== Bos taurus PTP, Lithostathine ==

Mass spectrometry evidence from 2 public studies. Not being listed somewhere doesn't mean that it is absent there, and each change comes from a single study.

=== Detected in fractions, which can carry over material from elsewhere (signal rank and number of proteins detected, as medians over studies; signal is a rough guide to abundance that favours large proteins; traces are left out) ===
oviduct, decellularized extracellular matrix  rank 75 of 2500 (1 study)
ovarian medulla, decellularized extracellular matrix  rank 76 of 2200 (1 study)
ovarian cortex, decellularized extracellular matrix  rank 78 of 1900 (1 study)
endometrium, decellularized extracellular matrix  rank 120 of 1900 (1 study)
heart, mitochondria  rank 190 of 3500 (1 study)